POLR3B – DNA-directed RNA polymerase III subunit RPC2, Homo sapiens (entries 1 to 193 of 387)

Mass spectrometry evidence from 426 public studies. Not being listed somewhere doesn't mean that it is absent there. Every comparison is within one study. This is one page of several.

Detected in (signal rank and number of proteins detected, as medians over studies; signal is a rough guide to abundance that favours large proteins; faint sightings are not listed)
D283 Med cells; rank 1100 of 9600 (1 study)
A375R cells; rank 820 of 5600 (1 study)
urothelial cells (Homo sapiens with BK polyomavirus); rank 1300 of 7500 (1 study)
urothelial cells; rank 1300 of 7500 (1 study)
iPSC-derived midbrain progenitor cells; rank 1400 of 6700 (1 study)
JJN-3 cells; rank 1600 of 8400 (1 study)
renal proximal tubular epithelial cells; rank 1500 of 7500 (1 study)
giant cell tumor of bone cells; rank 1500 of 7000 (1 study)
RC-K8 cells; rank 1500 of 7800 (1 study)
NCI-H929 cells; rank 1600 of 8500 (1 study)
renal proximal tubular epithelial cells (Homo sapiens with BK polyomavirus); rank 1500 of 7500 (1 study)
osteosarcoma cells; rank 1500 of 7100 (1 study)
embryoid bodies; rank 1500 of 7200 (1 study)
OCI-Ly1 cells; rank 1700 of 7900 (1 study)
fibroblasts (Homo sapiens with Human betaherpesvirus 5); rank 1700 of 6900 (1 study)
bone marrow mesenchymal stem cells; rank 1700 of 7100 (1 study)
293T cells; rank 1800 of 7600 (1 study)
293T cells (Homo sapiens with Severe acute respiratory syndrome coronavirus 2); rank 1800 of 7600 (1 study)
NALM-6 cells; rank 1900 of 8100 (1 study)
KM12L4a cells; rank 1700 of 5600 (1 study)
mammary epithelial and breast cancer cell lines; rank 1500 of 4300 (1 study)
Huh7 cells (Homo sapiens with Severe acute respiratory syndrome coronavirus 2); rank 2000 of 7600 (1 study)
K029A cells; rank 1900 of 6600 (1 study)
MelJuSo cells; rank 2000 of 6700 (1 study)
liver spheroids; rank 1900 of 5900 (1 study)
Huh7 cells (Homo sapiens with SARS coronavirus); rank 2000 of 6500 (1 study)
1321N1 cells; rank 2700 of 11000 (1 study)
peripheral blood leukocytes; rank 1600 of 4100 (1 study)
TEX cells; rank 2200 of 6800 (1 study)
MEL202 R625G-DEG cells; rank 2400 of 7900 (1 study)
cultured breast cell line; rank 2200 of 6900 (1 study)
GAMG cells; rank 2200 of 6600 (1 study)
Huh7 cells (Homo sapiens with MERS coronavirus); rank 2300 of 6900 (1 study)
cancer cell lines; rank 2300 of 6900 (2 studies, 930 to 3800)
osteoblasts; rank 2400 of 7100 (1 study)
MM.1S cells; rank 2400 of 7000 (3 studies, 1700 to 4000)
HL-60 cells; rank 2200 of 5700 (3 studies, 1900 to 3900)
GSC456 glioblastoma stem cells; rank 2400 of 7000 (1 study)
U-937 cells; rank 2300 of 6400 (3 studies, 2100 to 3900)
Ishikawa cells; rank 2400 of 6800 (1 study)
U1 cells (Homo sapiens with Human immunodeficiency virus 1); rank 2300 of 6400 (1 study)
SNU-C5 cells (Homo sapiens with Escherichia coli); rank 2800 of 9100 (1 study)
LNCaP AI cells; rank 2400 of 6700 (1 study)
Ewing sarcoma cells; rank 2600 of 7300 (1 study)
SK-MEL-28 cells; rank 3200 of 11000 (1 study)
Flp-In 293 cells; rank 2700 of 7700 (1 study)
T-REx-293 cells; rank 2600 of 7100 (2 studies, 2000 to 3200)
T-ALL cells; rank 2700 of 7500 (1 study)
TIG-3 cells; rank 2500 of 6700 (1 study)
SNU-C5 cells; rank 2800 of 8000 (1 study)
embryonic stem cells; rank 2700 of 7200 (5 studies, 1600 to 3300)
endothelial colony forming cells; rank 2900 of 8300 (1 study)
NCI-H1568 cells; rank 2700 of 7200 (1 study)
K562 cells; rank 2600 of 6900 (16 studies, middle half 1500 to 3500)
Mast97 cells; rank 3000 of 8700 (1 study)
LS180 cells; rank 3300 of 11000 (1 study)
KMS-34 cells; rank 2200 of 4700 (1 study)
HT-1080 cells; rank 3000 of 8500 (2 studies, 2300 to 3700)
SiHa cells (Homo sapiens with Human papillomavirus type 16); rank 2000 of 3900 (1 study)
KBM-7 cells; rank 2800 of 7500 (1 study)
SEM cells; rank 3000 of 8100 (1 study)
KCNR cells; rank 3100 of 8700 (1 study)
HEK293T cells; rank 2500 of 5800 (31 studies, middle half 1900 to 3500)
MOLT-4 cells; rank 2500 of 5600 (2 studies, 2200 to 2800)
THP-1 macrophages (Homo sapiens with Vaccinia virus); rank 2800 of 7200 (1 study)
N/TERT-1 keratinocytes; rank 2800 of 6900 (1 study)
HFFF-TERT fibroblasts (Homo sapiens with Human betaherpesvirus 5); rank 3000 of 7800 (1 study)
AsPC-1 cells; rank 2800 of 6700 (1 study)
THP-1 macrophages; rank 2900 of 7100 (1 study)
SUM159PT cells; rank 2800 of 6400 (3 studies, 2000 to 3600)
Ramos cells; rank 2900 of 6700 (2 studies, 2300 to 3400)
KM12SM cells; rank 2900 of 6700 (1 study)
blastocyst; rank 2700 of 5800 (1 study)
MAST109 cells; rank 3300 of 8700 (1 study)
PSN1 cells; rank 3300 of 8900 (1 study)
NB1 cells; rank 3300 of 8300 (2 studies, 1700 to 4800)
KM12C cells; rank 3000 of 6800 (1 study)
HCCLM3 cells; rank 2800 of 5800 (1 study)
tumor pericytes; rank 2700 of 5600 (1 study)
mesangial cells; rank 3000 of 6800 (1 study)
Ewing sarcoma xenograft tumors (Homo sapiens with Mus musculus); rank 2700 of 5600 (1 study)
OVCAR-8 cells; rank 2900 of 6300 (2 studies, 2300 to 3600)
HLE-B3 cells; rank 2500 of 4600 (1 study)
H460 cells; rank 3000 of 6500 (1 study)
A673 cells; rank 2800 of 5900 (2 studies, 1900 to 3700)
foreskin fibroblasts; rank 3100 of 7200 (1 study)
lymphoma cell lines; rank 3500 of 9100 (1 study)
A375 cells; rank 2900 of 6200 (9 studies, middle half 2400 to 4000)
OCI cells; rank 2000 of 2900 (1 study)
OV81.2 cells; rank 3200 of 7200 (1 study)
HEK293 cells; rank 3100 of 7100 (29 studies, middle half 2400 to 3800)
A549 cells (Homo sapiens with Simian adenovirus Y25 with Severe acute respiratory syndrome coronavirus 2); rank 3000 of 6400 (1 study)
HEK293T cells (Homo sapiens with Severe acute respiratory syndrome coronavirus 2); rank 2700 of 5200 (1 study)
HFFF-TERT fibroblasts (Homo sapiens with human cytomegalovirus); rank 2800 of 5800 (1 study)
HCT-15 cells; rank 2800 of 5400 (1 study)
HCT116 cells; rank 3100 of 6700 (15 studies, middle half 2700 to 3700)
HAP1 cells; rank 3200 of 7100 (9 studies, middle half 2500 to 4300)
trophectoderm-like cells; rank 3500 of 8600 (1 study)
MEG-01 cells; rank 3300 of 7400 (1 study)
skin fibroblasts; rank 2400 of 4100 (1 study)
HepG2 cells; rank 3400 of 7700 (13 studies, middle half 2500 to 3900)
induced pluripotent stem cells; rank 3400 of 7800 (12 studies, middle half 2900 to 4300)
RKO cells; rank 3300 of 7100 (4 studies, 1200 to 4800)
A549-ACE2 cells; rank 2900 of 5700 (2 studies, 2400 to 3400)
A549-ACE2 cells (Homo sapiens with Severe acute respiratory syndrome coronavirus 2); rank 2900 of 5700 (2 studies, 2500 to 3400)
valve interstitial cells; rank 3400 of 7600 (1 study)
MCF10A cells; rank 3300 of 7300 (4 studies, 2400 to 4800)
Flp-In T-REx 293 cells; rank 3600 of 8300 (1 study)
SW620 cells; rank 3200 of 6800 (3 studies, 1700 to 3600)
HaCaT cells (Homo sapiens with Human alphaherpesvirus 1); rank 3000 of 5800 (1 study)
ARPE-19 cells; rank 3600 of 8300 (1 study)
HT-29 cells; rank 3600 of 8300 (4 studies, 2300 to 4400)
OECM-1 cells; rank 3300 of 6700 (1 study)
fibroblasts (Homo sapiens with Murine respirovirus); rank 3400 of 7300 (1 study)
prostate cancer cells; rank 3900 of 9600 (1 study)
SH-SY5Y cells; rank 3600 of 8000 (10 studies, middle half 3100 to 4400)
fibroblasts; rank 3500 of 7300 (3 studies, 2200 to 4400)
dermal microvascular endothelial cells; rank 3300 of 6500 (1 study)
kidney tubular epithelial cells; rank 3900 of 9200 (1 study)
HaCaT cells; rank 3800 of 8400 (3 studies, 2900 to 4800)
HEK293 Flp-In cells; rank 3800 of 8400 (1 study)
UT-7 cells; rank 3200 of 5900 (1 study)
22Rv1 cells; rank 3400 of 6700 (3 studies, 2600 to 4100)
Caco-2 cells (Homo sapiens with Severe acute respiratory syndrome coronavirus 2); rank 3300 of 6300 (2 studies, 2700 to 3900)
mesenchymal stem cells; rank 3500 of 7200 (2 studies, 2100 to 4900)
Merkel cell carcinoma xenograft tumor (Homo sapiens with Mus musculus); rank 4300 of 11000 (1 study)
iPSC-derived cardiomyocytes; rank 3900 of 8600 (2 studies, 3000 to 4800)
KYSE-270 cells; rank 3800 of 8300 (1 study)
451Lu cells; rank 2600 of 4000 (1 study)
JeKo-1 cells; rank 3100 of 5500 (1 study)
BT-549 cells; rank 3600 of 7500 (1 study)
iPSC-derived cardiac cells; rank 3500 of 6800 (1 study)
A549 cells (Homo sapiens with Influenza A virus); rank 4000 of 8800 (2 studies, 2600 to 5300)
A2780 cells; rank 3700 of 7600 (2 studies, 3400 to 4000)
SW480 cells; rank 3800 of 7900 (5 studies, 2400 to 5200)
MDA-MB-468 cells; rank 4500 of 11000 (1 study)
LS1034 cells; rank 3800 of 7900 (1 study)
SK-N-BE(2) cells; rank 3500 of 6600 (2 studies, 3200 to 3700)
fibroblasts (Homo sapiens with human cytomegalovirus); rank 3500 of 6600 (1 study)
cultured cancer cells; rank 3900 of 8300 (1 study)
umbilical vein endothelial cells; rank 3400 of 6200 (2 studies, 3000 to 3800)
LNCaP cells; rank 3400 of 6300 (5 studies, 1400 to 4700)
HFFF2 cells (Homo sapiens with Human betaherpesvirus 5); rank 3600 of 6800 (1 study)
acute myeloid leukemia cells; rank 2800 of 4300 (1 study)
T cells; rank 2900 of 4400 (1 study)
Calu-3 cells (Homo sapiens with Severe acute respiratory syndrome coronavirus 2); rank 3800 of 7400 (3 studies, 3700 to 4000)
U2OS cells; rank 3800 of 7400 (9 studies, middle half 2900 to 3900)
melanoma; rank 3800 of 7400 (2 studies, 2800 to 4700)
Jurkat cells; rank 3800 of 7500 (8 studies, middle half 2600 to 4200)
Calu-3 cells; rank 3800 of 7400 (2 studies, 3600 to 4000)
A549 cells; rank 3700 of 7100 (16 studies, middle half 2900 to 4600)
MCF-7 cells; rank 3900 of 7600 (12 studies, middle half 2500 to 4200)
MV4-11 cells; rank 3700 of 7000 (4 studies, 3100 to 4600)
differentiated neural progenitor cells; rank 3400 of 5900 (1 study)
LP-1 cells; rank 4000 of 8100 (1 study)
MD55A3 cells; rank 3900 of 7700 (1 study)
DLD-1 cells; rank 3900 of 7800 (4 studies, 1700 to 5000)
SK-MEL-147 cells; rank 4000 of 8000 (1 study)
SCC13 cells; rank 3000 of 4400 (1 study)
MDA-MB-231 cells; rank 3700 of 6600 (9 studies, middle half 3300 to 4000)
Hs 578T cells; rank 3400 of 5800 (1 study)
NT2-D1 cells; rank 3200 of 5000 (1 study)
SET-2 cells; rank 3500 of 5900 (1 study)
OPM-2 cells; rank 4100 of 8100 (1 study)
SW1463 cells; rank 4200 of 8600 (1 study)
SK-BR-3 cells; rank 3400 of 5600 (1 study)
Caco-2 cells; rank 3900 of 7400 (1 study)
brain organoids (Homo sapiens with Oropouche virus); rank 3300 of 5200 (1 study)
SU.86.86 cells; rank 4000 of 7900 (1 study)
HMC3 cells; rank 4100 of 8200 (1 study)
BT-20 cells; rank 4100 of 8100 (1 study)
hESC-derived organoids; rank 3900 of 7200 (1 study)
glioblastoma cells; rank 3900 of 7200 (1 study)
pluripotent stem cells; rank 3400 of 5600 (1 study)
tumor; rank 3600 of 6200 (1 study)
Huh7 cells; rank 4000 of 7600 (7 studies, 2000 to 4900)
glioma stem cells; rank 4200 of 8500 (2 studies, 4100 to 4400)
NCI-H1975 cells; rank 4100 of 7900 (1 study)
pancreatic tumor; rank 4200 of 8200 (2 studies, 4000 to 4400)
cerebral organoids; rank 3700 of 6500 (4 studies, 2200 to 5300)
pancreatic islets; rank 3200 of 4700 (1 study)
CD34+ hematopoietic stem/progenitor cells; rank 3900 of 7000 (1 study)
VL-17A cells; rank 3700 of 6100 (1 study)
KG-1a cells; rank 3600 of 6000 (1 study)
VCaP cells; rank 4000 of 7100 (1 study)
naive T cells; rank 3500 of 5400 (1 study)
HEL92.1.7 cells; rank 3600 of 5800 (1 study)
ERα-CALUX cells; rank 3200 of 4700 (1 study)
MIA PaCa-2 cells; rank 4200 of 7800 (2 studies, 3700 to 4700)
RS4;11 cells; rank 3600 of 5800 (1 study)
A549-hACE2 cells (Homo sapiens with Severe acute respiratory syndrome coronavirus 2); rank 3900 of 6700 (1 study)
BT-474 cells; rank 3700 of 6100 (3 studies, 1400 to 5000)
soleus muscle; rank 3600 of 5800 (1 study)